**AP3S1 AP complex subunit sigma, Macaca fascicularis [A0A2K5W9L1]**

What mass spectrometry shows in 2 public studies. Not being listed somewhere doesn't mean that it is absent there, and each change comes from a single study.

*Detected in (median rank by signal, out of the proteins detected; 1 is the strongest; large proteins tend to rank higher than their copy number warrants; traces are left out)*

cerebral cortex; rank 2400 of 5300 (1 study)
spinal cord; rank 3300 of 5200 (1 study)

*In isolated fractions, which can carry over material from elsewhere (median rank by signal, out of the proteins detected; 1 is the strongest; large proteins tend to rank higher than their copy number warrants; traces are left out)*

cerebral cortex, synaptosomes; rank 1900 of 7900 (1 study)